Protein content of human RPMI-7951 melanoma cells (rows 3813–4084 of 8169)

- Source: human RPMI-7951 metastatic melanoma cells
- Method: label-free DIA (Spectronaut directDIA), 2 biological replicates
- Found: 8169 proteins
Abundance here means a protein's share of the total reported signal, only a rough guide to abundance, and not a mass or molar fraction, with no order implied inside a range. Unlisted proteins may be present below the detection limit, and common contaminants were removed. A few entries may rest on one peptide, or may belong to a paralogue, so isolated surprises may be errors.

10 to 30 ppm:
Alanyl-tRNA editing protein Aarsd1 (AARSD1); L-aminoadipate-semialdehyde dehydrogenase-phosphopantetheinyl transferase (AASDHPPT); Phosphatidylserine lipase ABHD16A (ABHD16A); Short-chain specific acyl-CoA dehydrogenase, mitochondrial (ACADS); Peroxisomal acyl-coenzyme A oxidase 1 (ACOX1); Long-chain-fatty-acid--CoA ligase ACSBG1 (ACSBG1); Adenosine deaminase (ADA); Disintegrin and metalloproteinase domain-containing protein 9 (ADAM9); Protein argonaute-1 (AGO1); Protein argonaute-2 (AGO2); Ferroptosis suppressor protein 1 (AIFM2); Adenylate kinase isoenzyme 6 (AK6); tRNA endonuclease ANKZF1 (ANKZF1); Amyloid beta A4 precursor protein-binding family B member 1-interacting protein (APBB1IP); Serine/threonine-protein kinase A-Raf (ARAF); Rho GTPase-activating protein 18 (ARHGAP18); Rho GTPase-activating protein 35 (ARHGAP35); Rho guanine nucleotide exchange factor 12 (ARHGEF12); Protein ARK2N (ARK2N); Armadillo repeat-containing X-linked protein 4 (ARMCX4); Arylsulfatase A (ARSA); Arylsulfatase B (ARSB); Arf-GAP with SH3 domain, ANK repeat and PH domain-containing protein 1 (ASAP1); ASNSD1 upstream open reading frame protein (ASDURF).
ATP synthase mitochondrial F1 complex assembly factor 1 (ATPAF1); All-trans retinoic acid-induced differentiation factor (ATRAID); Lipid droplet-regulating VLDL assembly factor AUP1 (AUP1); Beta-1,4-galactosyltransferase 1 (B4GALT1); Beta-1,4-glucuronyltransferase 1 (B4GAT1); BAR/IMD domain-containing adapter protein 2 (BAIAP2); HMG box transcription factor BBX (BBX); Bcl-2-like protein 1 (BCL2L1); Protein bicaudal D homolog 1 (BICD1); BMP-2-inducible protein kinase (BMP2K); Breast cancer metastasis-suppressor 1-like protein (BRMS1L); UPF0690 protein C1orf52 (C1orf52); Ashwin (C2orf49); UPF0488 protein C8orf33 (C8orf33); E3 ubiquitin-protein ligase CBL (CBL); Girdin (CCDC88A); Coiled-coil domain-containing protein 90B, mitochondrial (CCDC90B); Coiled-coil domain-containing protein 97 (CCDC97); Membrane cofactor protein (CD46); Complement decay-accelerating factor (CD55); CD99 antigen-like protein 2 (CD99L2); Cell division cycle protein 27 homolog (CDC27); Cdc42 effector protein 4 (CDC42EP4); Cyclin-dependent kinase 4 inhibitor C (CDKN2C).
Centrosomal protein 43 (CEP43); Chromodomain-helicase-DNA-binding protein 6 (CHD6); Carbohydrate sulfotransferase 14 (CHST14); Cytosolic iron-sulfur assembly component 2A (CIAO2A); Chloride channel CLIC-like protein 1 (CLCC1); Protein cornichon homolog 4 (CNIH4); Contactin-associated protein 1 (CNTNAP1); Cytochrome c oxidase assembly factor 3 homolog, mitochondrial (COA3); Conserved oligomeric Golgi complex subunit 5 (COG5); Conserved oligomeric Golgi complex subunit 7 (COG7); COMM domain-containing protein 5 (COMMD5); 2-methoxy-6-polyprenyl-1,4-benzoquinol methylase, mitochondrial (COQ5); Cytochrome c oxidase assembly protein COX19 (COX19); RNA polymerase II subunit A C-terminal domain phosphatase (CTDP1); Cathepsin S (CTSS); Protein CUSTOS (CUSTOS); Diacylglycerol lipase-beta (DAGLB); Death domain-associated protein 6 (DAXX); mRNA-decapping enzyme 1A (DCP1A); ATP-dependent RNA helicase DDX54 (DDX54); Diacylglycerol kinase alpha (DGKA); Dimethyladenosine transferase (DIMT1); Dual specificity protein phosphatase 23 (DUSP23); Cytoplasmic dynein 2 intermediate chain 1 (DYNC2I1).
EF-hand domain-containing protein D1 (EFHD1); Epidermal growth factor receptor (EGFR); Histone-lysine N-methyltransferase EHMT2 (EHMT2); General transcription and DNA repair factor IIH helicase subunit XPD (ERCC2); DNA excision repair protein ERCC-6-like (ERCC6L); 3'-5' exoribonuclease 1 (ERI1); Exocyst complex component 6B (EXOC6B); Exocyst complex component 8 (EXOC8); Protein FAM177A1 (FAM177A1); Protein FAM210B, mitochondrial (FAM210B); Protein FAM91A1 (FAM91A1); Fanconi anemia group I protein (FANCI); Squalene synthase (FDFT1); FK506-binding protein 15 (FKBP15); Protein FMC1 homolog (FMC1); FAD-dependent oxidoreductase domain-containing protein 1 (FOXRED1); Follistatin-related protein 1 (FSTL1); N-acetylgalactosaminyltransferase 7 (GALNT7); GRIP and coiled-coil domain-containing protein 1 (GCC1); Ganglioside-induced differentiation-associated protein 2 (GDAP2); ADP-ribosylation factor-binding protein GGA1 (GGA1); DNA replication complex GINS protein PSF2 (GINS2); ARF GTPase-activating protein GIT1 (GIT1); mRNA export factor GLE1 (GLE1).
GDP-mannose 4,6 dehydratase (GMDS); G patch domain-containing protein 1 (GPATCH1); Gephyrin (GPHN); GPN-loop GTPase 1 (GPN1); GRIP1-associated protein 1 (GRIPAP1); Glycogen synthase kinase-3 alpha (GSK3A); Maleylacetoacetate isomerase (GSTZ1); General transcription factor IIH subunit 2 (GTF2H2/GTF2H2C); General transcription factor IIH subunit 4 (GTF2H4); Histidine--tRNA ligase, mitochondrial (HARS2); 5'-deoxynucleotidase HDDC2 (HDDC2); Guanosine-3',5'-bis(diphosphate) 3'-pyrophosphohydrolase MESH1 (HDDC3); E3 ubiquitin-protein ligase HECTD1 (HECTD1); Helicase-like transcription factor (HLTF); SWI/SNF-related matrix-associated actin-dependent regulator of chromatin subfamily E member 1-related (HMG20B); Heat shock 70 kDa protein 12A (HSPA12A); Putative hydroxypyruvate isomerase (HYI); Interferon-induced protein with tetratricopeptide repeats 5 (IFIT5); Interferon-induced transmembrane protein 3 (IFITM3); Integrator complex subunit 15 (INTS15); Integrator complex subunit 9 (INTS9); Integrin alpha-4 (ITGA4); Lysine-specific demethylase 2A (KDM2A); Kin of IRRE-like protein 1 (KIRREL1).
Ragulator complex protein LAMTOR4 (LAMTOR4); La-related protein 4 (LARP4); Lysocardiolipin acyltransferase 1 (LCLAT1); Leptin receptor gene-related protein (LEPROT); Lysyl oxidase homolog 3 (LOXL3); Low-density lipoprotein receptor-related protein 2 (LRP2); Protein LTV1 homolog (LTV1); Dual specificity mitogen-activated protein kinase kinase 3 (MAP2K3); MAP kinase-activated protein kinase 2 (MAPKAPK2); MAP kinase-activated protein kinase 3 (MAPKAPK3); Malonyl-CoA-acyl carrier protein transacylase, mitochondrial (MCAT); Mediator of RNA polymerase II transcription subunit 17 (MED17); N(6)-adenosine-methyltransferase non-catalytic subunit METTL14 (METTL14); Lysosomal dipeptide transporter MFSD1 (MFSD1); Mitochondrial intermediate peptidase (MIPEP); DNA mismatch repair protein Mlh1 (MLH1); M-phase phosphoprotein 6 (MPHOSPH6); M-phase phosphoprotein 8 (MPHOSPH8); Mitochondrial inner membrane protein Mpv17 (MPV17); Large ribosomal subunit protein bL35m (MRPL35); Small ribosomal subunit protein bS18m (MRPS18C); Magnesium transporter MRS2 homolog, mitochondrial (MRS2); Myocardin-related transcription factor B (MRTFB); Mitochondrial fission process protein 1 (MTFP1).
Mitochondrial transcription rescue factor 1 (MTRES1); Myomesin-1 (MYOM1); Nuclear receptor corepressor 1 (NCOR1); NADH dehydrogenase [ubiquinone] flavoprotein 3, mitochondrial (NDUFV3); Adaptin ear-binding coat-associated protein 1 (NECAP1); Nidogen-1 (NID1); RNA-binding protein NOB1 (NOB1); Nucleolar protein 14 (NOP14); Neurogenic locus notch homolog protein 2 (NOTCH2); NPC intracellular cholesterol transporter 1 (NPC1); Kinetochore-associated protein NSL1 homolog (NSL1); Cancer-related nucleoside-triphosphatase (NTPCR); Iron-sulfur cluster transfer protein NUBPL (NUBPL); Kinetochore protein Nuf2 (NUF2); NTF2-related export protein 2 (NXT2); ADP-ribose glycohydrolase OARD1 (OARD1); Origin recognition complex subunit 2 (ORC2); Protein OS-9 (OS9); Oxysterol-binding protein-related protein 6 (OSBPL6); Oxysterol-binding protein-related protein 8 (OSBPL8); 3-oxoacyl-[acyl-carrier-protein] synthase, mitochondrial (OXSM); Endoplasmic reticulum protein SC65 (P3H4); Mitochondrial import inner membrane translocase subunit TIM16 (PAM16); Protein polybromo-1 (PBRM1).
Poly(rC)-binding protein 4 (PCBP4); Propionyl-CoA carboxylase alpha chain, mitochondrial (PCCA); PCI domain-containing protein 2 (PCID2); Retinal rod rhodopsin-sensitive cGMP 3',5'-cyclic phosphodiesterase subunit delta (PDE6D); Period circadian protein homolog 1 (PER1); Protein PET100 homolog, mitochondrial (PET100); Peroxisomal biogenesis factor 19 (PEX19); Peroxisomal ATPase PEX6 (PEX6); PHD finger protein 14 (PHF14); PHD finger protein 23 (PHF23); PH-interacting protein (PHIP); Pleckstrin homology-like domain family B member 2 (PHLDB2); Phosphatidylinositol 5-phosphate 4-kinase type-2 alpha (PIP4K2A); Lysosomal phospholipase A and acyltransferase (PLA2G15); Phospholipid phosphatase 3 (PLPP3); Protein O-glucosyltransferase 1 (POGLUT1); DNA polymerase subunit gamma-1 (POLG); DNA-directed RNA polymerases I and III subunit RPAC2 (POLR1D); DNA-directed RNA polymerase II subunit RPB4 (POLR2D); Inositol hexakisphosphate and diphosphoinositol-pentakisphosphate kinase 2 (PPIP5K2); Protein phosphatase 1A (PPM1A); E3 ubiquitin-protein ligase PPP1R11 (PPP1R11); Protein phosphatase 1 regulatory subunit 12C (PPP1R12C); Serine/threonine-protein phosphatase 4 regulatory subunit 3B (PPP4R3B).
Lysosomal thioesterase PPT2 (PPT2); cAMP-dependent protein kinase catalytic subunit beta (PRKACB); Protein arginine N-methyltransferase 3 (PRMT3); Tyrosine-protein phosphatase non-receptor type 14 (PTPN14); Peptidyl-tRNA hydrolase 2, mitochondrial (PTRH2); Peroxidasin homolog (PXDN); Ras-related protein Rab-11A (RAB11A); Ras-related protein Rab-33B (RAB33B); Rab9 effector protein with kelch motifs (RABEPK); Geranylgeranyl transferase type-2 subunit alpha (RABGGTA); Probable arginine--tRNA ligase, mitochondrial (RARS2); Ras GTPase-activating protein 1 (RASA1); RNA-binding protein 28 (RBM28); RNA-binding protein 33 (RBM33); Recombining binding protein suppressor of hairless (RBPJ); REST corepressor 1 (RCOR1); Retinol dehydrogenase 13 (RDH13); DNA-binding protein RFX5 (RFX5); Regulator of G-protein signaling 10 (RGS10); Receptor-interacting serine/threonine-protein kinase 1 (RIPK1); Rho family-interacting cell polarization regulator 1 (RIPOR1); Ribonuclease H2 subunit A (RNASEH2A); E3 ubiquitin-protein ligase RNF181 (RNF181); Pseudouridylate synthase RPUSD2 (RPUSD2).
RUS family member 1 (RUSF1); Sterile alpha motif domain-containing protein 9 (SAMD9); Secernin-3 (SCRN3); SCY1-like protein 2 (SCYL2); Septin-6 (SEPTIN6); Histone-lysine N-methyltransferase SETD7 (SETD7); Shiftless antiviral inhibitor of ribosomal frameshifting protein (SHFL); Solute carrier family 25 member 35 (SLC25A35); UDP-galactose translocator (SLC35A2); Glucose-6-phosphate exchanger SLC37A2 (SLC37A2); Solute carrier family 67 member A1 (SLC67A1); Slit homolog 1 protein (SLIT1); Pre-mRNA-splicing factor SLU7 (SLU7); Protein-lysine N-trimethyltransferase SMYD5 (SMYD5); Cytospin-A (SPECC1L); Mitochondrial inner membrane m-AAA protease component paraplegin (SPG7); Protein spinster homolog 1 (SPNS1); Serine palmitoyltransferase 2 (SPTLC2); AMSH-like protease (STAMBPL1); Serine/threonine-protein kinase 3 (STK3); Serine/threonine-protein kinase 38 (STK38); Syntaxin-8 (STX8); Synaptic vesicle glycoprotein 2A (SV2A); E3 ubiquitin-protein ligase synoviolin (SYVN1).
Translational activator of cytochrome c oxidase 1 (TACO1); Transcription initiation factor TFIID subunit 7 (TAF7); Transcription initiation factor TFIID subunit 9 (TAF9); Protein TANC2 (TANC2); Protein TASOR (TASOR); TBC1 domain family member 4 (TBC1D4); Acyl-coenzyme A thioesterase THEM4 (THEM4); Probable tRNA(His) guanylyltransferase (THG1L); Transmembrane protein 181 (TMEM181); Thioredoxin-related transmembrane protein 2 (TMX2); EKC/KEOPS complex subunit TPRKB (TPRKB); Trafficking protein particle complex subunit 11 (TRAPPC11); Tuberin (TSC2); TSC22 domain family protein 2 (TSC22D2); Gamma-tubulin complex component 2 (TUBGCP2); Ubiquitin-conjugating enzyme E2 H (UBE2H); Ubiquitin-conjugating enzyme E2 R2 (UBE2R2); Ubiquitin-conjugating enzyme E2 variant 3 (UEVLD); E3 ubiquitin-protein ligase UHRF1 (UHRF1); Ubiquinol-cytochrome c reductase complex assembly factor 1 (UQCC1); Nucleolar pre-ribosomal-associated protein 1 (URB1); Ubiquitin carboxyl-terminal hydrolase 22 (USP22); Ubiquitin carboxyl-terminal hydrolase 47 (USP47); Spermatogenesis-defective protein 39 homolog (VIPAS39).
Vacuole membrane protein 1 (VMP1); Syndetin (VPS50); von Willebrand factor A domain-containing protein 8 (VWA8); WW domain-binding protein 4 (WBP4); WD repeat-containing protein 48 (WDR48); WD repeat domain phosphoinositide-interacting protein 1 (WIPI1); Splicing factor YJU2 (YJU2); Zinc finger E-box-binding homeobox 2 (ZEB2).